# Tyrosine-protein kinase (SRC) in Equus caballus

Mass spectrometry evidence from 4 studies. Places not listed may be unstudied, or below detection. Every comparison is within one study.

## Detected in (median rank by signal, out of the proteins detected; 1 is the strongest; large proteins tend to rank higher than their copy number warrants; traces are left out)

• left atrium | no. 760 of 2500 (1 study)
• endometrium | no. 1400 of 2000 (1 study)
• myofibroblasts | no. 2000 of 3200 (1 study)
• right atrium | no. 3100 of 4800 (1 study)